## sak – Staphylokinase, Staphylococcus aureus

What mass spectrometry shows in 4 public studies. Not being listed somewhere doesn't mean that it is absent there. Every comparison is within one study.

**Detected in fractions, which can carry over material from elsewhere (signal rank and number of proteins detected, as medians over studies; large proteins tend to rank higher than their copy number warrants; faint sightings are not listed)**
cultured cells, culture medium — rank 38 of 500 (3 studies, 36 to 110)

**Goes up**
6 µM L15 (5 h) vs DMSO, in Staphylococcus aureus USA300 Lac (JE2) cells: 3.8-fold (n=4)
6 h vs 3 h of growth, in secreted proteins from Staphylococcus aureus USA300 LAC cultures grown in TSB: 1.5-fold (n=4)

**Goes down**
SS1045B (0.5 uM, 18 h) vs DMSO vehicle, in culture supernatant (secretome) of methicillin-resistant Staphylococcus aureus MRSA-1369 grown in chemically defined medium: 2-fold (n=3)